Uncharacterized protein (PF3D7_1106200), Plasmodium falciparum [Q8IIU1]

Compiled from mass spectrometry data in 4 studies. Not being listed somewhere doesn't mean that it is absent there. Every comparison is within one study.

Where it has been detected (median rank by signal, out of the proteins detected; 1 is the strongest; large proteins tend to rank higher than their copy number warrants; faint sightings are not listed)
cultured cells (Plasmodium falciparum with Homo sapiens); #750 of 2600 (1 study)
gametocytes; #1300 of 4300 (1 study)
cultured cells; #1700 of 3800 (2 studies, 1400 to 1900)
asexual blood stage (Plasmodium falciparum with Homo sapiens); #3000 of 5900 (1 study)